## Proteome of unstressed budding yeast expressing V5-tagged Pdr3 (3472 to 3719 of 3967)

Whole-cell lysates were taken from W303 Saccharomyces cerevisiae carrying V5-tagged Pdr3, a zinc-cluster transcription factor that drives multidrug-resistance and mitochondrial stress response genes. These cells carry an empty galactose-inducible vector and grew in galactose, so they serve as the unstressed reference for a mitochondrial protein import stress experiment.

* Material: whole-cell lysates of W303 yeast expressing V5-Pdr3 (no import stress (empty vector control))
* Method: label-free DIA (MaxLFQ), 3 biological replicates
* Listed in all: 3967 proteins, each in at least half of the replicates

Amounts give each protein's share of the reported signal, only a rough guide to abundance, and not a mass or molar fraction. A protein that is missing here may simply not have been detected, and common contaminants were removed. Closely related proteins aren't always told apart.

NTC20 (Pre-mRNA-splicing factor NTC20): 4.3 ppm; COX16 (Cytochrome c oxidase assembly protein COX16, mitochondrial): 4.3 ppm; PUS6 (tRNA pseudouridine(31) synthase): 4.3 ppm; USB1 (U6 snRNA phosphodiesterase 1): 4.3 ppm; RFC1 (Replication factor C subunit 1): 4.3 ppm; STP3 (Zinc finger protein STP3): 4.3 ppm; XDJ1 (DnaJ protein homolog XDJ1): 4.3 ppm; GMC1 (Putative multicopper oxidase GMC1): 4.3 ppm; SBE22 (Protein SBE22): 4.3 ppm.
NVJ1 (Nucleus-vacuole junction protein 1): 4.3 ppm; CAF120 (CCR4-NOT transcriptional complex subunit CAF120): 4.3 ppm; CLF1 (Pre-mRNA-splicing factor CLF1): 4.2 ppm; BOI1 (BEM1-interacting protein 1): 4.2 ppm; TAF7 (Transcription initiation factor TFIID subunit 7): 4.2 ppm; MSC2 (Probable zinc transporter MSC2): 4.2 ppm; SAC7 (GTPase-activating protein SAC7): 4.2 ppm; ACK1 (Activator of C kinase protein 1): 4.2 ppm; RTK1 (Probable serine/threonine-protein kinase RTK1): 4.2 ppm.
TOP1 (DNA topoisomerase 1): 4.1 ppm; SIZ1 (E3 SUMO-protein ligase SIZ1): 4.1 ppm; CIA1 (Cytosolic iron-sulfur protein assembly protein 1): 4.1 ppm; LRG1 (Rho-GTPase-activating protein LRG1): 4.1 ppm; OMA1 (Mitochondrial metalloendopeptidase OMA1): 4.1 ppm; ATG39 (Autophagy-related protein 39): 4.1 ppm; GUD1 (Probable guanine deaminase): 4.1 ppm; CCL1 (Cyclin CCL1): 4.1 ppm; OCA6 (Putative tyrosine-protein phosphatase OCA6): 4 ppm, found in 2 of 3.
CDC45 (Cell division control protein 45): 4 ppm; HOT1 (High-osmolarity-induced transcription protein 1): 4 ppm; MFB1 (Mitochondrial F-box protein MFB1): 4 ppm; SPT20 (SAGA complex subunit SPT20): 4 ppm; MTG2 (GTPase MTG2, mitochondrial): 4 ppm; KSH1 (Protein Kish): 4 ppm; CTK3 (CTD kinase subunit gamma): 4 ppm; IMP2 (Mitochondrial inner membrane protease subunit 2): 3.9 ppm; PRP46 (Pre-mRNA-splicing factor PRP46): 3.9 ppm.
YMR253C (Uncharacterized membrane protein YMR253C): 3.9 ppm; AIM25 (Altered inheritance rate of mitochondria protein 25): 3.9 ppm; MED11 (Mediator of RNA polymerase II transcription subunit 11): 3.9 ppm; DAL3 (Ureidoglycolate lyase): 3.9 ppm; HFA1 (Acetyl-CoA carboxylase, mitochondrial): 3.9 ppm; UAF30 (Upstream activation factor subunit UAF30): 3.9 ppm; PCL8 (PHO85 cyclin-8): 3.9 ppm; ISA1 (Iron-sulfur assembly protein 1): 3.8 ppm; PRP3 (U4/U6 small nuclear ribonucleoprotein PRP3): 3.8 ppm.
CSN12 (Cop9 signalosome complex subunit 12): 3.8 ppm; SMC4 (Structural maintenance of chromosomes protein 4): 3.8 ppm; CUS1 (Cold sensitive U2 snRNA suppressor 1): 3.8 ppm; OCA4 (Protein OCA4): 3.8 ppm; ATG23 (Autophagy-related protein 23): 3.8 ppm; GCR2 (Glycolytic genes transcriptional activator GCR2): 3.8 ppm; PRP24 (U4/U6 snRNA-associated-splicing factor PRP24): 3.8 ppm; SEG2 (Eisosome protein SEG2): 3.8 ppm; YML020W (Uncharacterized protein YML020W): 3.8 ppm.
SAL1 (Truncated non-functional calcium-binding mitochondrial carrier SAL1-1): 3.8 ppm; UME6 (Transcriptional regulatory protein UME6): 3.7 ppm; MDM34 (Mitochondrial distribution and morphology protein 34): 3.7 ppm; BRN1 (Condensin complex subunit 2): 3.7 ppm; DAD1 (DASH complex subunit DAD1): 3.7 ppm; TDA5 (Uncharacterized oxidoreductase TDA5): 3.7 ppm; BRL1 (Nucleus export protein BRL1): 3.7 ppm; CTM1 (Cytochrome c lysine N-methyltransferase 1): 3.7 ppm; ULS1 (ATP-dependent helicase ULS1): 3.7 ppm.
OCA2 (Tyrosine-protein phosphatase-like protein OCA2): 3.7 ppm; YDR262W (FAS1 domain-containing protein YDR262W): 3.6 ppm; KSP1 (Serine/threonine-protein kinase KSP1): 3.6 ppm; MPT5 (Suppressor protein MPT5): 3.6 ppm; IFH1 (Protein IFH1): 3.6 ppm; HOS4 (Protein HOS4): 3.6 ppm; WSC2 (Cell wall integrity and stress response component 2): 3.6 ppm, found in 2 of 3; POP8 (Ribonucleases P/MRP protein subunit POP8): 3.6 ppm; APM1 (AP-1 complex subunit mu-1-I): 3.6 ppm.
CMR1 (DNA damage-binding protein CMR1): 3.6 ppm; LRS4 (Monopolin complex subunit LRS4): 3.6 ppm; SWI4 (Regulatory protein SWI4): 3.5 ppm; NIT2 (Deaminated glutathione amidase): 3.5 ppm; STE6 (Alpha-factor-transporting ATPase): 3.5 ppm; BUD2 (Inhibitory regulator protein BUD2/CLA2): 3.5 ppm; IML1 (Vacuolar membrane-associated protein IML1): 3.5 ppm; TFC3 (Transcription factor tau 138 kDa subunit): 3.5 ppm; EOS1 (N-glycosylation protein EOS1): 3.5 ppm.
ALG13 (UDP-N-acetylglucosamine transferase subunit ALG13): 3.5 ppm; CSE2 (Mediator of RNA polymerase II transcription subunit 9): 3.5 ppm; SAP1 (Protein SAP1): 3.4 ppm; BCD1 (Box C/D snoRNA protein 1): 3.4 ppm; DCC1 (Sister chromatid cohesion protein DCC1): 3.4 ppm; UTP23 (rRNA-processing protein UTP23): 3.4 ppm; RDS2 (Regulator of drug sensitivity 2): 3.4 ppm; AST2 (Protein AST2): 3.4 ppm; NGG1 (SAGA complex subunit NGG1): 3.4 ppm.
SAD1 (Pre-mRNA-splicing factor SAD1): 3.4 ppm; CCC2 (Copper-transporting ATPase): 3.4 ppm; TFB4 (General transcription and DNA repair factor IIH subunit TFB4): 3.4 ppm; VTH1 (VPS10 homolog 1): 3.4 ppm; HDA2 (HDA1 complex subunit 2): 3.3 ppm; SPT23 (Protein SPT23): 3.3 ppm; SKT5 (Chitin synthase regulator SKT5): 3.3 ppm; RCM1 (25S rRNA (cytosine(2278)-C(5))-methyltransferase): 3.3 ppm; MDM10 (Mitochondrial distribution and morphology protein 10): 3.3 ppm.
PEX4 (Ubiquitin-conjugating enzyme E2-21 kDa): 3.3 ppm; MAC1 (Metal-binding activator 1): 3.3 ppm; INP51 (Phosphatidylinositol 4,5-bisphosphate 5-phosphatase INP51): 3.3 ppm; CSR2 (Transcription factor CSR2): 3.3 ppm; GEA1 (ARF guanine-nucleotide exchange factor 1): 3.3 ppm; VPS36 (Vacuolar protein-sorting-associated protein 36): 3.3 ppm; BUD23 (18S rRNA (guanine(1575)-N(7))-methyltransferase): 3.3 ppm; PRP6 (Pre-mRNA-splicing factor 6): 3.3 ppm; YKU70 (ATP-dependent DNA helicase II subunit 1): 3.3 ppm.
AIR2 (Protein AIR2): 3.3 ppm; YIL001W (Ankyrin repeat-containing protein YIL001W): 3.3 ppm; RTT109 (Histone acetyltransferase RTT109): 3.3 ppm; GDS1 (Protein GDS1): 3.3 ppm; THP3 (Protein THP3): 3.2 ppm; MRH4 (ATP-dependent RNA helicase MRH4, mitochondrial): 3.2 ppm; TFC6 (Transcription factor tau 91 kDa subunit): 3.2 ppm; MNL1 (ER degradation-enhancing alpha-mannosidase-like protein 1): 3.2 ppm; MET2 (Homoserine O-acetyltransferase): 3.2 ppm.
TRE1 (Uncharacterized protein TRE1): 3.2 ppm; SPB4 (ATP-dependent rRNA helicase SPB4): 3.2 ppm; NOP53 (Ribosome biogenesis protein NOP53): 3.2 ppm; PEX7 (Peroxisomal targeting signal 2 receptor): 3.2 ppm; YDL012C (Lipid-anchored protein YDL012C): 3.1 ppm; ISA2 (Iron-sulfur assembly protein 2): 3.1 ppm; YMR1 (Phosphoinositide 3-phosphatase): 3.1 ppm; YMR155W (Uncharacterized membrane protein YMR155W): 3.1 ppm; RQT4 (RQC trigger complex subunit RQT4): 3.1 ppm.
FLX1 (Mitochondrial FAD carrier protein FLX1): 3.1 ppm; YRF1-3/YRF1-7/YRF1-6 (Y' element ATP-dependent helicase protein 1 copy 3): 3.1 ppm; INP52 (Polyphosphatidylinositol phosphatase INP52): 3.1 ppm; PAC11 (WD repeat-containing protein PAC11): 3.1 ppm, found in 2 of 3; NUD1 (Protein NUD1): 3.1 ppm; PKP1 ([Pyruvate dehydrogenase (acetyl-transferring)] kinase 1, mitochondrial): 3.1 ppm; AIM4 (Altered inheritance of mitochondria protein 4): 3 ppm; NMD2 (Nonsense-mediated mRNA decay protein 2): 3 ppm; PET112 (Glutamyl-tRNA(Gln) amidotransferase subunit B, mitochondrial): 3 ppm.
YJU2 (Splicing factor YJU2): 3 ppm; TMC1 (AN1-type zinc finger protein TMC1): 3 ppm; ARE1 (Sterol O-acyltransferase 1): 3 ppm; PDC5 (Pyruvate decarboxylase isozyme 2): 3 ppm; FUN14 (Protein FUN14): 2.9 ppm; YDR514C (Uncharacterized protein YDR514C): 2.9 ppm; RAD10 (DNA repair protein RAD10): 2.9 ppm; MET8 (Siroheme biosynthesis protein MET8): 2.9 ppm; SSN2 (Mediator of RNA polymerase II transcription subunit 13): 2.9 ppm.
MMT1 (Mitochondrial metal transporter 1): 2.9 ppm; TAF13 (Transcription initiation factor TFIID subunit 13): 2.9 ppm; SET3 (SET domain-containing protein 3): 2.9 ppm; PAC2 (Protein PAC2): 2.9 ppm; PAC1 (Nuclear distribution protein PAC1): 2.9 ppm; PEX17 (Peroxisomal membrane protein PEX17): 2.9 ppm; ICT1 (1-acylglycerol-3-phosphate O-acyltransferase ICT1): 2.9 ppm; MRS1 (Mitochondrial RNA-splicing protein MRS1): 2.9 ppm; YJR011C (Uncharacterized protein YJR011C): 2.9 ppm.
PXA1 (Peroxisomal long-chain fatty acid import protein 2): 2.9 ppm; SAW1 (Single-strand annealing weakened protein 1): 2.8 ppm; VPS3 (Vacuolar protein sorting-associated protein 3): 2.8 ppm; INO2 (Protein INO2): 2.8 ppm; SFK1 (Protein SFK1): 2.8 ppm; IKS1 (Probable serine/threonine-protein kinase IKS1): 2.8 ppm; MSS18 (Protein MSS18): 2.8 ppm; YDR381C-A (Uncharacterized mitochondrial outer membrane protein YDR381C-A): 2.7 ppm, found in 2 of 3; SPC105 (Outer kinetochore KNL1 complex subunit SPC105): 2.7 ppm.
PEX27 (Peroxisomal membrane protein PEX27): 2.7 ppm; JIP5 (WD repeat-containing protein JIP5): 2.7 ppm; SIC1 (Protein SIC1): 2.7 ppm; SPC72 (Gamma tubulin complex adapter SPC72): 2.7 ppm; DCI1 (Delta(3,5)-Delta(2,4)-dienoyl-CoA isomerase): 2.7 ppm; QDR2 (Quinidine resistance protein 2): 2.7 ppm; GTT3 (Glutathione transferase 3): 2.7 ppm; BAS1 (Myb-like DNA-binding protein BAS1): 2.7 ppm; PTC6 ([Pyruvate dehydrogenase [acetyl-transferring]]-phosphatase 2, mitochondrial): 2.6 ppm.
PET54 (Protein PET54): 2.6 ppm; KTD1 (Protein-toxin resistance protein KTD1): 2.6 ppm; TAD3 (tRNA-specific adenosine deaminase subunit TAD3): 2.6 ppm; CDC23 (Anaphase-promoting complex subunit CDC23): 2.6 ppm; KNS1 (Dual specificity protein kinase KNS1): 2.6 ppm; LMO1 (ELMO family protein LMO1): 2.6 ppm; TFC8 (Transcription factor tau 60 kDa subunit): 2.6 ppm; SET2 (Histone-lysine N-methyltransferase, H3 lysine-36 specific): 2.6 ppm; TDP1 (Tyrosyl-DNA phosphodiesterase 1): 2.6 ppm.
YNL058C (Vacuolar membrane protein YNL058C): 2.6 ppm; GYP1 (GTPase-activating protein GYP1): 2.6 ppm; EPL1 (Enhancer of polycomb-like protein 1): 2.6 ppm; SGD1 (Suppressor of glycerol defect protein 1): 2.6 ppm; SEN54 (tRNA-splicing endonuclease subunit SEN54): 2.6 ppm; RIT1 (tRNA A64-2'-O-ribosylphosphate transferase): 2.5 ppm; PKH2 (Serine/threonine-protein kinase PKH2): 2.5 ppm; YMR114C (Abasic site processing protein YMR114C): 2.5 ppm; SCC4 (MAU2 chromatid cohesion factor homolog): 2.5 ppm.
YDL073W (UPF0592 protein YDL073W): 2.5 ppm; BST1 (GPI inositol-deacylase): 2.5 ppm; OYE3 (NADPH dehydrogenase 3): 2.5 ppm, found in 2 of 3; YMR102C (WD repeat-containing protein YMR102C): 2.5 ppm; CUL3 (Cullin-3): 2.5 ppm; VTC5 (Vacuole transporter chaperone complex subunit 5): 2.5 ppm; PKH3 (Serine/threonine-protein kinase PKH3): 2.5 ppm; SND1 (SRP-independent targeting protein 1): 2.5 ppm; SKP2 (F-box protein SKP2): 2.5 ppm.
YML018C (Uncharacterized vacuolar membrane protein YML018C): 2.4 ppm; SDA1 (Protein SDA1): 2.4 ppm; KIP1 (Kinesin-like protein KIP1): 2.4 ppm; YDL199C (Putative metabolite transport protein YDL199C): 2.4 ppm; MSE1 (Glutamate--tRNA ligase, mitochondrial): 2.4 ppm; TAF1 (Transcription initiation factor TFIID subunit 1): 2.4 ppm; RKM2 (Ribosomal lysine N-methyltransferase 2): 2.4 ppm; TOP2 (DNA topoisomerase 2): 2.4 ppm; ASI3 (Probable ERAD-associated E3 ubiquitin-protein ligase ASI1): 2.4 ppm.
ATG17 (Autophagy-related protein 17): 2.4 ppm; FUB1 (Silencing boundary-establishment protein FUB1): 2.4 ppm; CDC7 (Cell division control protein 7): 2.4 ppm, found in 2 of 3; NTH2 (Probable trehalase): 2.3 ppm; FCY2 (Purine-cytosine permease FCY2): 2.3 ppm; IPI1 (Pre-rRNA-processing protein IPI1): 2.3 ppm; SRO7 (Lethal(2) giant larvae protein homolog SRO7): 2.3 ppm; ISY1 (Pre-mRNA-splicing factor ISY1): 2.3 ppm; MHF2 (Inner kinetochore subunit MHF2): 2.3 ppm.
YLR283W (Uncharacterized protein YLR283W, mitochondrial): 2.3 ppm; AIR1 (Protein AIR1): 2.3 ppm; CBF2 (Centromere DNA-binding protein complex CBF3 subunit A): 2.3 ppm; UBX6 (UBX domain-containing protein 6): 2.3 ppm; MEC3 (DNA damage checkpoint control protein MEC3): 2.3 ppm; UTP30 (Ribosome biogenesis protein UTP30): 2.2 ppm, found in 2 of 3; CHS6 (Chitin biosynthesis protein CHS6): 2.2 ppm; AI2 (Putative COX1/OXI3 intron 2 protein): 2.2 ppm; RIF1 (Telomere length regulator protein RIF1): 2.2 ppm.
PEF1 (Peflin): 2.2 ppm; ASH1 (Transcriptional regulatory protein ASH1): 2.2 ppm; RNT1 (Ribonuclease 3): 2.2 ppm; ZRG8 (Zinc-regulated protein 8): 2.2 ppm; PRP39 (Pre-mRNA-processing factor 39): 2.2 ppm; YBR197C (Uncharacterized protein YBR197C): 2.2 ppm; YBR225W (Uncharacterized protein YBR225W): 2.2 ppm; ROX1 (Repressor ROX1): 2.1 ppm; PFS2 (Polyadenylation factor subunit 2): 2.1 ppm.
YND1 (Golgi apyrase): 2.1 ppm; HAL9 (Halotolerance protein 9): 2.1 ppm; KEX2 (Kexin): 2.1 ppm; DAS1 (F-box protein DAS1): 2.1 ppm; OPY2 (Protein OPY2): 2.1 ppm, found in 2 of 3; YOR385W (Uncharacterized protein YOR385W): 2.1 ppm; EXO5 (Exonuclease V, mitochondrial): 2.1 ppm; RAD33 (DNA repair protein RAD33): 2.1 ppm; ORT1 (Mitochondrial ornithine transporter 1): 2.1 ppm, found in 2 of 3.
ELG1 (Telomere length regulation protein ELG1): 2.1 ppm; NAT3 (N-terminal acetyltransferase B complex catalytic subunit NAT3): 2 ppm; RIB7 (2,5-diamino-6-ribosylamino-4(3H)-pyrimidinone 5'-phosphate reductase): 2 ppm; RPS26B (Small ribosomal subunit protein eS26B): 2 ppm; SWR1 (Helicase SWR1): 2 ppm.